CTHT_0067210 (ATP-dependent RNA helicase eIF4A) in Chaetomium thermophilum

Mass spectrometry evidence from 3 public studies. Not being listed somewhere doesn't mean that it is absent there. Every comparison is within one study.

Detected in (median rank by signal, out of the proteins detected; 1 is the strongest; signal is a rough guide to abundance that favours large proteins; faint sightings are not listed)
* cultured cells [rank 66 of 5000 (1 study)]
* mycelium [rank 89 of 3700 (1 study)]

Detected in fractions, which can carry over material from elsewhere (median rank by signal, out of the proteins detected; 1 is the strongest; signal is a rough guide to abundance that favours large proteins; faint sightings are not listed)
* cultured cells, high-molecular-weight SEC fractions [rank 130 of 3000 (1 study)]